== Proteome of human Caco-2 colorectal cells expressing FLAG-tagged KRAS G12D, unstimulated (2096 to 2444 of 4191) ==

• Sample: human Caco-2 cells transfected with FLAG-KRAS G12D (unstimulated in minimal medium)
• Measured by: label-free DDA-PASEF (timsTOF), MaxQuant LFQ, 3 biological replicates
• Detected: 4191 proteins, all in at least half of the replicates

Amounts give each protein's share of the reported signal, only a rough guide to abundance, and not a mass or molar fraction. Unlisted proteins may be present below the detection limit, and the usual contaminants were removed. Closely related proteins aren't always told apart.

PDS5B (Sister chromatid cohesion protein PDS5 homolog B) [Q9NTI5]: 72 ppm; SUMF2 (Inactive C-alpha-formylglycine-generating enzyme 2) [Q8NBJ7]: 72 ppm; SARG (Specifically androgen-regulated gene protein) [Q9BW04]: 72 ppm; ARMC6 (Armadillo repeat-containing protein 6) [Q6NXE6]: 71 ppm; AACS (Acetoacetyl-CoA synthetase) [Q86V21]: 71 ppm; TRAPPC2L (Trafficking protein particle complex subunit 2-like protein) [Q9UL33]: 71 ppm; ME2 (NAD-dependent malic enzyme, mitochondrial) [P23368]: 71 ppm; MSI2 (RNA-binding protein Musashi homolog 2) [Q96DH6]: 71 ppm; PTTG1IP (Pituitary tumor-transforming gene 1 protein-interacting protein) [P53801]: 71 ppm; UBE2T (Ubiquitin-conjugating enzyme E2 T) [Q9NPD8]: 71 ppm.
ASCC3 (Activating signal cointegrator 1 complex subunit 3) [Q8N3C0]: 71 ppm; CASP3 (Caspase-3) [P42574]: 71 ppm; EIF4G3 (Eukaryotic translation initiation factor 4 gamma 3) [O43432]: 71 ppm; SMARCAD1 (SWI/SNF-related matrix-associated actin-dependent regulator of chromatin subfamily A containing DEAD/H box 1) [Q9H4L7]: 71 ppm; NDUFAB1 (Acyl carrier protein, mitochondrial) [O14561]: 71 ppm; EXOSC8 (Exosome complex component RRP43) [Q96B26]: 71 ppm; PURB (Transcriptional regulator protein Pur-beta) [Q96QR8]: 71 ppm; SEL1L (Protein sel-1 homolog 1) [Q9UBV2]: 71 ppm; ROCK1 (Rho-associated protein kinase 1) [Q13464]: 71 ppm; TBCE (Tubulin-specific chaperone E) [Q15813]: 71 ppm.
BCKDHA (2-oxoisovalerate dehydrogenase subunit alpha, mitochondrial) [P12694]: 71 ppm; FSCN1 (Fascin) [Q16658]: 71 ppm; EXOC2 (Exocyst complex component 2) [Q96KP1]: 70 ppm; OSGEP (tRNA N6-adenosine threonylcarbamoyltransferase) [Q9NPF4]: 70 ppm; ATOX1 (Copper transport protein ATOX1) [O00244]: 70 ppm; DNAJC5 (DnaJ homolog subfamily C member 5) [Q9H3Z4]: 70 ppm; GPRC5A (Retinoic acid-induced protein 3) [Q8NFJ5]: 70 ppm; LIN7C (Protein lin-7 homolog C) [Q9NUP9]: 70 ppm; DHX57 (Putative ATP-dependent RNA helicase DHX57) [Q6P158]: 70 ppm; HNF4A (Hepatocyte nuclear factor 4-alpha) [P41235]: 70 ppm.
NDRG2 (Protein NDRG2) [Q9UN36]: 70 ppm; PARG (Poly(ADP-ribose) glycohydrolase) [Q86W56]: 70 ppm; SLK (STE20-like serine/threonine-protein kinase) [Q9H2G2]: 70 ppm; ABCF3 (ATP-binding cassette sub-family F member 3) [Q9NUQ8]: 69 ppm; PHAX (Phosphorylated adapter RNA export protein) [Q9H814]: 69 ppm; EXOSC1 (Exosome complex component CSL4) [Q9Y3B2]: 69 ppm; BRIX1 (Ribosome biogenesis protein BRX1 homolog) [Q8TDN6]: 69 ppm; CASP6 (Caspase-6) [P55212]: 69 ppm; KDM3B (Lysine-specific demethylase 3B) [Q7LBC6]: 69 ppm; POLR2B (DNA-directed RNA polymerase II subunit RPB2) [P30876]: 69 ppm.
MBOAT7 (Membrane-bound acylglycerophosphatidylinositol O-acyltransferase MBOAT7) [Q96N66]: 69 ppm; EFHD2 (EF-hand domain-containing protein D2) [Q96C19]: 69 ppm; LARP4 (La-related protein 4) [Q71RC2]: 69 ppm; CSRP1 (Cysteine and glycine-rich protein 1) [P21291]: 69 ppm; RABGAP1 (Rab GTPase-activating protein 1) [Q9Y3P9]: 69 ppm; EIF1AD (Probable RNA-binding protein EIF1AD) [Q8N9N8]: 69 ppm; SMARCD2 (SWI/SNF-related matrix-associated actin-dependent regulator of chromatin subfamily D member 2) [Q92925]: 69 ppm; TUBB3 (Tubulin beta-3 chain) [Q13509]: 68 ppm; POU2F1 (POU domain, class 2, transcription factor 1) [P14859]: 68 ppm; PMM2 (Phosphomannomutase 2) [O15305]: 68 ppm.
PLOD2 (Procollagen-lysine,2-oxoglutarate 5-dioxygenase 2) [O00469]: 68 ppm; CTR9 (RNA polymerase-associated protein CTR9 homolog) [Q6PD62]: 68 ppm; TMEM41B (Transmembrane protein 41B) [Q5BJD5]: 68 ppm; TMEM205 (Transmembrane protein 205) [Q6UW68]: 68 ppm; MYO1D (Unconventional myosin-Id) [O94832]: 68 ppm; SDCBP (Syntenin-1) [O00560]: 68 ppm; PACSIN3 (Protein kinase C and casein kinase substrate in neurons protein 3) [Q9UKS6]: 68 ppm; PPP6R2 (Serine/threonine-protein phosphatase 6 regulatory subunit 2) [O75170]: 68 ppm; HEBP2 (Heme-binding protein 2) [Q9Y5Z4]: 68 ppm; EIF2B3 (Translation initiation factor eIF2B subunit gamma) [Q9NR50]: 68 ppm.
TRMT1L (tRNA (guanine(27)-N(2))-dimethyltransferase) [Q7Z2T5]: 68 ppm; CMAS (N-acylneuraminate cytidylyltransferase) [Q8NFW8]: 68 ppm; UBAP2 (Ubiquitin-associated protein 2) [Q5T6F2]: 68 ppm; ANXA9 (Annexin A9) [O76027]: 67 ppm; VRK1 (Serine/threonine-protein kinase VRK1) [Q99986]: 67 ppm; KTN1 (Kinectin) [Q86UP2]: 67 ppm; FAF1 (FAS-associated factor 1) [Q9UNN5]: 67 ppm; ISCU (Iron-sulfur cluster assembly enzyme ISCU) [Q9H1K1]: 67 ppm; CC2D1A (Coiled-coil and C2 domain-containing protein 1A) [Q6P1N0]: 67 ppm; MICU2 (Calcium uptake protein 2, mitochondrial) [Q8IYU8]: 67 ppm.
UTRN (Utrophin) [P46939]: 67 ppm; EXOC1 (Exocyst complex component 1) [Q9NV70]: 67 ppm; ESYT2 (Extended synaptotagmin-2) [A0FGR8]: 67 ppm; PRPF4 (U4/U6 small nuclear ribonucleoprotein Prp4) [O43172]: 67 ppm; PQBP1 (Polyglutamine-binding protein 1) [O60828]: 67 ppm; PIN4 (Peptidyl-prolyl cis-trans isomerase NIMA-interacting 4) [Q9Y237]: 67 ppm; SKIC3 (Superkiller complex protein 3) [Q6PGP7]: 67 ppm; PUM1 (Pumilio homolog 1) [Q14671]: 67 ppm; KIF2A (Kinesin-like protein KIF2A) [O00139]: 67 ppm; IRF2BP1 (Interferon regulatory factor 2-binding protein 1) [Q8IU81]: 67 ppm.
CHTOP (Chromatin target of PRMT1 protein) [Q9Y3Y2]: 67 ppm; BOLA2 (BolA-like protein 2) [Q9H3K6]: 67 ppm; NELFA (Negative elongation factor A) [Q9H3P2]: 67 ppm; DAP3 (Small ribosomal subunit protein mS29) [P51398]: 66 ppm; ATG3 (Ubiquitin-like-conjugating enzyme ATG3) [Q9NT62]: 66 ppm; GCLM (Glutamate--cysteine ligase regulatory subunit) [P48507]: 66 ppm; PIGU (GPI-anchor transamidase component PIGU) [Q9H490]: 66 ppm; PRPF31 (U4/U6 small nuclear ribonucleoprotein Prp31) [Q8WWY3]: 66 ppm; SF3B4 (Splicing factor 3B subunit 4) [Q15427]: 66 ppm; SMU1 (WD40 repeat-containing protein SMU1) [Q2TAY7]: 66 ppm.
DDT/DDTL (D-dopachrome decarboxylase) [P30046]: 66 ppm; PPCS (Phosphopantothenate--cysteine ligase) [Q9HAB8]: 66 ppm; ZBTB8OS (Protein archease) [Q8IWT0]: 66 ppm; REPIN1 (DNA-binding protein REPIN1) [Q9BWE0]: 66 ppm; CDC40 (Pre-mRNA-processing factor 17) [O60508]: 66 ppm; GAK (Cyclin-G-associated kinase) [O14976]: 66 ppm; LAMTOR3 (Ragulator complex protein LAMTOR3) [Q9UHA4]: 66 ppm; TPM1 (Tropomyosin alpha-1 chain) [P09493]: 66 ppm; ECI2 (Enoyl-CoA delta isomerase 2) [O75521]: 66 ppm; POP7 (Ribonuclease P protein subunit p20) [O75817]: 66 ppm.
SDF4 (45 kDa calcium-binding protein) [Q9BRK5]: 66 ppm; ELMOD2 (ELMO domain-containing protein 2) [Q8IZ81]: 66 ppm; ARSL (Arylsulfatase L) [P51690]: 66 ppm; FAM136A (Protein FAM136A) [Q96C01]: 66 ppm; IBA57 (Iron-sulfur cluster assembly factor IBA57, mitochondrial) [Q5T440]: 66 ppm; MAT2B (Methionine adenosyltransferase 2 subunit beta) [Q9NZL9]: 66 ppm; PIGK (GPI-anchor transamidase) [Q92643]: 66 ppm; CDK4 (Cyclin-dependent kinase 4) [P11802]: 65 ppm; DIP2B (Disco-interacting protein 2 homolog B) [Q9P265]: 65 ppm; GTF2E1 (General transcription factor IIE subunit 1) [P29083]: 65 ppm.
STAM (Signal transducing adapter molecule 1) [Q92783]: 65 ppm; UBE2O ((E3-independent) E2 ubiquitin-conjugating enzyme) [Q9C0C9]: 65 ppm; AKTIP (AKT-interacting protein) [Q9H8T0]: 65 ppm; SRSF9 (Serine/arginine-rich splicing factor 9) [Q13242]: 65 ppm; UBE2Q1 (Ubiquitin-conjugating enzyme E2 Q1) [Q7Z7E8]: 65 ppm; ATP5MK (ATP synthase F(0) complex subunit k, mitochondrial) [Q96IX5]: 65 ppm; MCAT (Malonyl-CoA-acyl carrier protein transacylase, mitochondrial) [Q8IVS2]: 65 ppm; DDX27 (Probable ATP-dependent RNA helicase DDX27) [Q96GQ7]: 65 ppm; PAK4 (Serine/threonine-protein kinase PAK 4) [O96013]: 65 ppm; METTL13 (eEF1A lysine and N-terminal methyltransferase) [Q8N6R0]: 65 ppm.
PWP1 (Periodic tryptophan protein 1 homolog) [Q13610]: 65 ppm; EHBP1 (EH domain-binding protein 1) [Q8NDI1]: 65 ppm; RTCA (RNA 3'-terminal phosphate cyclase) [O00442]: 65 ppm; DHX38 (Pre-mRNA-splicing factor ATP-dependent RNA helicase PRP16) [Q92620]: 65 ppm; SHPK (Sedoheptulokinase) [Q9UHJ6]: 64 ppm; NDUFV1 (NADH dehydrogenase [ubiquinone] flavoprotein 1, mitochondrial) [P49821]: 64 ppm; ARHGAP17 (Rho GTPase-activating protein 17) [Q68EM7]: 64 ppm; IPO8 (Importin-8) [O15397]: 64 ppm; TSR2 (Pre-rRNA-processing protein TSR2 homolog) [Q969E8]: 64 ppm; APPL1 (DCC-interacting protein 13-alpha) [Q9UKG1]: 64 ppm.
ESRP1 (Epithelial splicing regulatory protein 1) [Q6NXG1]: 64 ppm; SDHAF2 (Succinate dehydrogenase assembly factor 2, mitochondrial) [Q9NX18]: 64 ppm; SIGMAR1 (Sigma non-opioid intracellular receptor 1) [Q99720]: 64 ppm; DNAJB12 (DnaJ homolog subfamily B member 12) [Q9NXW2]: 64 ppm; PAPOLA (Poly(A) polymerase alpha) [P51003]: 64 ppm; GIPC1 (PDZ domain-containing protein GIPC1) [O14908]: 64 ppm; FBXL12 (F-box/LRR-repeat protein 12) [Q9NXK8]: 64 ppm; ARFGAP3 (ADP-ribosylation factor GTPase-activating protein 3) [Q9NP61]: 64 ppm; COX4I1 (Cytochrome c oxidase subunit 4 isoform 1, mitochondrial) [P13073]: 64 ppm; ELOB (Elongin-B) [Q15370]: 64 ppm.
DDX56 (Probable ATP-dependent RNA helicase DDX56) [Q9NY93]: 64 ppm; GLO1 (Lactoylglutathione lyase) [Q04760]: 64 ppm; RRP12 (RRP12-like protein) [Q5JTH9]: 64 ppm; MRPS9 (Small ribosomal subunit protein uS9m) [P82933]: 63 ppm; UFL1 (E3 UFM1-protein ligase 1) [O94874]: 63 ppm; ITGB1 (Integrin beta-1) [P05556]: 63 ppm; FDXR (NADPH:adrenodoxin oxidoreductase, mitochondrial) [P22570]: 63 ppm; TFCP2 (Alpha-globin transcription factor CP2) [Q12800]: 63 ppm; NUP58 (Nucleoporin p58/p45) [Q9BVL2]: 63 ppm; TMED4 (Transmembrane emp24 domain-containing protein 4) [Q7Z7H5]: 63 ppm.
RNPS1 (RNA-binding protein with serine-rich domain 1) [Q15287]: 63 ppm; PC (Pyruvate carboxylase, mitochondrial) [P11498]: 63 ppm; UAP1 (UDP-N-acetylhexosamine pyrophosphorylase) [Q16222]: 63 ppm; TRMT61A (tRNA (adenine(58)-N(1))-methyltransferase catalytic subunit TRMT61A) [Q96FX7]: 63 ppm; CHAF1B (Chromatin assembly factor 1 subunit B) [Q13112]: 63 ppm; HPGD (15-hydroxyprostaglandin dehydrogenase [NAD(+)]) [P15428]: 63 ppm; IVD (Isovaleryl-CoA dehydrogenase, mitochondrial) [P26440]: 63 ppm; DCAF7 (DDB1- and CUL4-associated factor 7) [P61962]: 63 ppm; MAN2B1 (Lysosomal alpha-mannosidase) [O00754]: 63 ppm; LAMB3 (Laminin subunit beta-3) [Q13751]: 63 ppm.
SNTB2 (Beta-2-syntrophin) [Q13425]: 62 ppm; PXN (Paxillin) [P49023]: 62 ppm; COQ5 (2-methoxy-6-polyprenyl-1,4-benzoquinol methylase, mitochondrial) [Q5HYK3]: 62 ppm; UBL4A (Ubiquitin-like protein 4A) [P11441]: 62 ppm; MORF4L1 (Mortality factor 4-like protein 1) [Q9UBU8]: 62 ppm; UBR5 (E3 ubiquitin-protein ligase UBR5) [O95071]: 62 ppm; ATP6AP1 (V-type proton ATPase subunit S1) [Q15904]: 62 ppm; ACAP2 (Arf-GAP with coiled-coil, ANK repeat and PH domain-containing protein 2) [Q15057]: 62 ppm; ASS1 (Argininosuccinate synthase) [P00966]: 62 ppm; KIF11 (Kinesin-like protein KIF11) [P52732]: 62 ppm.
ORMDL3 (ORM1-like protein 3) [Q8N138]: 62 ppm; ACOX1 (Peroxisomal acyl-coenzyme A oxidase 1) [Q15067]: 62 ppm; KIF2C (Kinesin-like protein KIF2C) [Q99661]: 62 ppm; EED (Polycomb protein EED) [O75530]: 62 ppm; IGF2R (Cation-independent mannose-6-phosphate receptor) [P11717]: 62 ppm; RSRC2 (Arginine/serine-rich coiled-coil protein 2) [Q7L4I2]: 62 ppm; MOV10 (Helicase MOV-10) [Q9HCE1]: 62 ppm; PPP1CC (Serine/threonine-protein phosphatase PP1-gamma catalytic subunit) [P36873]: 62 ppm; GLA (Alpha-galactosidase A) [P06280]: 62 ppm; HACL1 (2-hydroxyacyl-CoA lyase 1) [Q9UJ83]: 62 ppm.
GINS3 (DNA replication complex GINS protein PSF3) [Q9BRX5]: 62 ppm; MICAL3 ([F-actin]-monooxygenase MICAL3) [Q7RTP6]: 62 ppm; GRIPAP1 (GRIP1-associated protein 1) [Q4V328]: 62 ppm; DHX16 (Pre-mRNA-splicing factor ATP-dependent RNA helicase DHX16) [O60231]: 62 ppm; CLASP1 (CLIP-associating protein 1) [Q7Z460]: 62 ppm; HS2ST1 (Heparan sulfate 2-O-sulfotransferase 1) [Q7LGA3]: 62 ppm; NUP153 (Nuclear pore complex protein Nup153) [P49790]: 62 ppm; AK1 (Adenylate kinase isoenzyme 1) [P00568]: 61 ppm; PPM1H (Protein phosphatase 1H) [Q9ULR3]: 61 ppm; CHMP4A (Charged multivesicular body protein 4a) [Q9BY43]: 61 ppm.
LPP (Lipoma-preferred partner) [Q93052]: 61 ppm; RBM17 (Splicing factor 45) [Q96I25]: 61 ppm; MAP7 (Ensconsin) [Q14244]: 61 ppm; MRPS31 (Small ribosomal subunit protein mS31) [Q92665]: 61 ppm; MMUT (Methylmalonyl-CoA mutase, mitochondrial) [P22033]: 61 ppm; IGBP1 (Immunoglobulin-binding protein 1) [P78318]: 61 ppm; DIDO1 (Death-inducer obliterator 1) [Q9BTC0]: 61 ppm; LSM12 (Protein LSM12) [Q3MHD2]: 61 ppm; NXF1 (Nuclear RNA export factor 1) [Q9UBU9]: 61 ppm; BCL2L1 (Bcl-2-like protein 1) [Q07817]: 61 ppm.
UQCC1 (Ubiquinol-cytochrome c reductase complex assembly factor 1) [Q9NVA1]: 61 ppm; SLC16A1 (Monocarboxylate transporter 1) [P53985]: 61 ppm; KRAS (GTPase KRas) [P01116]: 61 ppm; DYNLT1 (Dynein light chain Tctex-type 1) [P63172]: 61 ppm; COPG2 (Coatomer subunit gamma-2) [Q9UBF2]: 61 ppm; RPAP3 (RNA polymerase II-associated protein 3) [Q9H6T3]: 61 ppm; MAPK13 (Mitogen-activated protein kinase 13) [O15264]: 61 ppm; SYVN1 (E3 ubiquitin-protein ligase synoviolin) [Q86TM6]: 61 ppm; DLST (Dihydrolipoyllysine-residue succinyltransferase component of 2-oxoglutarate dehydrogenase complex, mitochondrial) [P36957]: 61 ppm; GMPPA (Mannose-1-phosphate guanylyltransferase regulatory subunit alpha) [Q96IJ6]: 61 ppm.
PDE4DIP (Myomegalin) [Q5VU43]: 60 ppm; PLS1 (Plastin-1) [Q14651]: 60 ppm; DUS2 (tRNA-dihydrouridine(20) synthase [NAD(P)+]-like) [Q9NX74]: 60 ppm; LYPLA1 (Acyl-protein thioesterase 1) [O75608]: 60 ppm; GTF3C4 (General transcription factor 3C polypeptide 4) [Q9UKN8]: 60 ppm; MEAK7 (MTOR-associated protein MEAK7) [Q6P9B6]: 60 ppm; KIF13B (Kinesin-like protein KIF13B) [Q9NQT8]: 60 ppm; NCAPD3 (Condensin-2 complex subunit D3) [P42695]: 60 ppm; OSBPL2 (Oxysterol-binding protein-related protein 2) [Q9H1P3]: 60 ppm; NUDCD3 (NudC domain-containing protein 3) [Q8IVD9]: 60 ppm.
SCCPDH (Saccharopine dehydrogenase-like oxidoreductase) [Q8NBX0]: 60 ppm; DIABLO (Diablo IAP-binding mitochondrial protein) [Q9NR28]: 60 ppm; PPM1B (Protein phosphatase 1B) [O75688]: 60 ppm; ADAR (Double-stranded RNA-specific adenosine deaminase) [P55265]: 60 ppm; ATG9A (Autophagy-related protein 9A) [Q7Z3C6]: 60 ppm; SDAD1 (Protein SDA1 homolog) [Q9NVU7]: 60 ppm; MRPL58 (Large ribosomal subunit protein mL62) [Q14197]: 60 ppm; NCOA3 (Nuclear receptor coactivator 3) [Q9Y6Q9]: 60 ppm; GPX4 (Phospholipid hydroperoxide glutathione peroxidase GPX4) [P36969]: 60 ppm; TRMT1 (tRNA (guanine(26)-N(2))-dimethyltransferase) [Q9NXH9]: 60 ppm.
TLN2 (Talin-2) [Q9Y4G6]: 60 ppm; VTI1B (Vesicle transport through interaction with t-SNAREs homolog 1B) [Q9UEU0]: 60 ppm; UBE2E2/UBE2E1 (Ubiquitin-conjugating enzyme E2 E2) [Q96LR5]: 60 ppm; SLC4A1AP (Kanadaptin) [Q9BWU0]: 60 ppm; DHRS7B (Dehydrogenase/reductase SDR family member 7B) [Q6IAN0]: 59 ppm; DUSP12 (Dual specificity protein phosphatase 12) [Q9UNI6]: 59 ppm; CHLSN (Protein cholesin) [Q9BRJ6]: 59 ppm; SRP19 (Signal recognition particle 19 kDa protein) [P09132]: 59 ppm; THUMPD3 (tRNA (guanine(6)-N(2))-methyltransferase THUMP3) [Q9BV44]: 59 ppm; PNKP (Bifunctional polynucleotide phosphatase/kinase) [Q96T60]: 59 ppm.
TRIM71 (E3 ubiquitin-protein ligase TRIM71) [Q2Q1W2]: 59 ppm; PTK2 (Focal adhesion kinase 1) [Q05397]: 59 ppm; ACTR1B (Beta-centractin) [P42025]: 59 ppm; PPP1R12A (Protein phosphatase 1 regulatory subunit 12A) [O14974]: 59 ppm; UFSP2 (Ufm1-specific protease 2) [Q9NUQ7]: 59 ppm; ZGPAT (Zinc finger CCCH-type with G patch domain-containing protein) [Q8N5A5]: 59 ppm; PLK1 (Serine/threonine-protein kinase PLK1) [P53350]: 59 ppm; NUDT5 (ADP-sugar pyrophosphatase) [Q9UKK9]: 59 ppm; PFDN2 (Prefoldin subunit 2) [Q9UHV9]: 59 ppm; COQ9 (Ubiquinone biosynthesis protein COQ9, mitochondrial) [O75208]: 59 ppm.
ENAH (Protein enabled homolog) [Q8N8S7]: 59 ppm; NUBP1 (Cytosolic Fe-S cluster assembly factor NUBP1) [P53384]: 59 ppm; MTMR6 (Phosphatidylinositol-3,5-bisphosphate 3-phosphatase MTMR6) [Q9Y217]: 59 ppm; SDF2L1 (Stromal cell-derived factor 2-like protein 1) [Q9HCN8]: 59 ppm; EXOC7 (Exocyst complex component 7) [Q9UPT5]: 59 ppm; ERCC3 (General transcription and DNA repair factor IIH helicase/translocase subunit XPB) [P19447]: 59 ppm; EDC3 (Enhancer of mRNA-decapping protein 3) [Q96F86]: 59 ppm; METTL2B (tRNA N(3)-cytidine methyltransferase METTL2B) [Q6P1Q9]: 59 ppm; ELP1 (Elongator complex protein 1) [O95163]: 59 ppm; RAPH1 (Ras-associated and pleckstrin homology domains-containing protein 1) [Q70E73]: 58 ppm.
MYO18A (Unconventional myosin-XVIIIa) [Q92614]: 58 ppm; POLR1C (DNA-directed RNA polymerases I and III subunit RPAC1) [O15160]: 58 ppm; CTBP1 (C-terminal-binding protein 1) [Q13363]: 58 ppm; GOPC (Golgi-associated PDZ and coiled-coil motif-containing protein) [Q9HD26]: 58 ppm; TRAPPC3 (Trafficking protein particle complex subunit 3) [O43617]: 58 ppm; CA13 (Carbonic anhydrase 13) [Q8N1Q1]: 58 ppm; MVB12A (Multivesicular body subunit 12A) [Q96EY5]: 58 ppm; CRYBG2 (Beta/gamma crystallin domain-containing protein 2) [Q8N1P7]: 58 ppm; STIM1 (Stromal interaction molecule 1) [Q13586]: 58 ppm; CFH (Complement factor H) [P08603]: 58 ppm.
RCC1L (RCC1-like G exchanging factor-like protein) [Q96I51]: 58 ppm; AMPD2 (AMP deaminase 2) [Q01433]: 58 ppm; AGL (Glycogen debranching enzyme) [P35573]: 58 ppm; CPT2 (Carnitine O-palmitoyltransferase 2, mitochondrial) [P23786]: 58 ppm; XRCC1 (DNA repair protein XRCC1) [P18887]: 58 ppm; PIP4K2A (Phosphatidylinositol 5-phosphate 4-kinase type-2 alpha) [P48426]: 58 ppm; RTF2 (Replication termination factor 2) [Q9BY42]: 58 ppm; FASTKD5 (FAST kinase domain-containing protein 5, mitochondrial) [Q7L8L6]: 58 ppm; SNRPG/SNRPGP15 (Small nuclear ribonucleoprotein G) [P62308]: 58 ppm; MAP4K4 (Mitogen-activated protein kinase kinase kinase kinase 4) [O95819]: 58 ppm.
PDCD2L (Programmed cell death protein 2-like) [Q9BRP1]: 58 ppm; BDH2 (Dehydrogenase/reductase SDR family member 6) [Q9BUT1]: 58 ppm; PPP1R10 (Serine/threonine-protein phosphatase 1 regulatory subunit 10) [Q96QC0]: 58 ppm; TXNDC9 (Thioredoxin domain-containing protein 9) [O14530]: 57 ppm; SYAP1 (Synapse-associated protein 1) [Q96A49]: 57 ppm; PPP2R5C (Serine/threonine-protein phosphatase 2A 56 kDa regulatory subunit gamma isoform) [Q13362]: 57 ppm; TSG101 (Tumor susceptibility gene 101 protein) [Q99816]: 57 ppm; TRIM68 (E3 ubiquitin-protein ligase TRIM68) [Q6AZZ1]: 57 ppm; XAB2 (Pre-mRNA-splicing factor SYF1) [Q9HCS7]: 57 ppm; LACTB2 (Endoribonuclease LACTB2) [Q53H82]: 57 ppm.
ARHGAP35 (Rho GTPase-activating protein 35) [Q9NRY4]: 57 ppm; HACD2 (Very-long-chain (3R)-3-hydroxyacyl-CoA dehydratase 2) [Q6Y1H2]: 57 ppm; MEST (Mesoderm-specific transcript homolog protein) [Q5EB52]: 57 ppm; GLMN (Glomulin) [Q92990]: 57 ppm; PPFIBP2 (Liprin-beta-2) [Q8ND30]: 57 ppm; FDX1 (Adrenodoxin, mitochondrial) [P10109]: 57 ppm, detected in 2 of 3; PPFIBP1 (Liprin-beta-1) [Q86W92]: 57 ppm; TMEM165 (Putative divalent cation/proton antiporter TMEM165) [Q9HC07]: 57 ppm; ASH2L (Set1/Ash2 histone methyltransferase complex subunit ASH2) [Q9UBL3]: 57 ppm; STAP2 (Signal-transducing adaptor protein 2) [Q9UGK3]: 57 ppm.
GAN (Gigaxonin) [Q9H2C0]: 57 ppm; VPS29 (Vacuolar protein sorting-associated protein 29) [Q9UBQ0]: 57 ppm; EXOSC2 (Exosome complex component RRP4) [Q13868]: 57 ppm; SNX9 (Sorting nexin-9) [Q9Y5X1]: 57 ppm; TRMT5 (tRNA (guanine(37)-N(1))-methyltransferase) [Q32P41]: 57 ppm; BAG2 (BAG family molecular chaperone regulator 2) [O95816]: 57 ppm; BOP1 (Ribosome biogenesis protein BOP1) [Q14137]: 57 ppm; TBK1 (Serine/threonine-protein kinase TBK1) [Q9UHD2]: 57 ppm; CNOT7 (CCR4-NOT transcription complex subunit 7) [Q9UIV1]: 57 ppm; MPI (Mannose-6-phosphate isomerase) [P34949]: 57 ppm.
SPAG5 (Sperm-associated antigen 5) [Q96R06]: 56 ppm; DCTPP1 (dCTP pyrophosphatase 1) [Q9H773]: 56 ppm; SKIC2 (Superkiller complex protein 2) [Q15477]: 56 ppm; APPL2 (DCC-interacting protein 13-beta) [Q8NEU8]: 56 ppm; SRSF5 (Serine/arginine-rich splicing factor 5) [Q13243]: 56 ppm; NUP214 (Nuclear pore complex protein Nup214) [P35658]: 56 ppm; PCCA (Propionyl-CoA carboxylase alpha chain, mitochondrial) [P05165]: 56 ppm; TOLLIP (Toll-interacting protein) [Q9H0E2]: 56 ppm; MGME1 (Mitochondrial genome maintenance exonuclease 1) [Q9BQP7]: 56 ppm; NUP188 (Nucleoporin NUP188) [Q5SRE5]: 56 ppm.
DAB2 (Disabled homolog 2) [P98082]: 56 ppm; RBM10 (RNA-binding protein 10) [P98175]: 56 ppm; NLN (Neurolysin, mitochondrial) [Q9BYT8]: 56 ppm; ENDOG (Endonuclease G, mitochondrial) [Q14249]: 56 ppm; FKBP8 (Peptidyl-prolyl cis-trans isomerase FKBP8) [Q14318]: 56 ppm; ANAPC7 (Anaphase-promoting complex subunit 7) [Q9UJX3]: 56 ppm; NAPRT (Nicotinate phosphoribosyltransferase) [Q6XQN6]: 56 ppm; CORO7 (Coronin-7) [P57737]: 56 ppm; SRA1 (Steroid receptor RNA activator 1) [Q9HD15]: 56 ppm; ATP5PD (ATP synthase peripheral stalk subunit d, mitochondrial) [O75947]: 56 ppm.
CCDC134 (Coiled-coil domain-containing protein 134) [Q9H6E4]: 56 ppm; CPSF3 (Cleavage and polyadenylation specificity factor subunit 3) [Q9UKF6]: 56 ppm; RCN2 (Reticulocalbin-2) [Q14257]: 56 ppm; PRKAR1A (cAMP-dependent protein kinase type I-alpha regulatory subunit) [P10644]: 56 ppm; TP53I3 (Quinone oxidoreductase PIG3) [Q53FA7]: 56 ppm; VPS16 (Vacuolar protein sorting-associated protein 16 homolog) [Q9H269]: 56 ppm; NDUFAF7 (Protein arginine methyltransferase NDUFAF7, mitochondrial) [Q7L592]: 55 ppm; MTTP (Microsomal triglyceride transfer protein large subunit) [P55157]: 55 ppm; WDR55 (WD repeat-containing protein 55) [Q9H6Y2]: 55 ppm; THOC6 (THO complex subunit 6) [Q86W42]: 55 ppm.
GALNT6 (Polypeptide N-acetylgalactosaminyltransferase 6) [Q8NCL4]: 55 ppm; GIGYF2 (GRB10-interacting GYF protein 2) [Q6Y7W6]: 55 ppm; MYO1E (Unconventional myosin-Ie) [Q12965]: 55 ppm; TBCD (Tubulin-specific chaperone D) [Q9BTW9]: 55 ppm; PELO (Protein pelota homolog) [Q9BRX2]: 55 ppm; TERF2 (Telomeric repeat-binding factor 2) [Q15554]: 55 ppm; XPO6 (Exportin-6) [Q96QU8]: 55 ppm; USP47 (Ubiquitin carboxyl-terminal hydrolase 47) [Q96K76]: 55 ppm; SCPEP1 (Retinoid-inducible serine carboxypeptidase) [Q9HB40]: 55 ppm.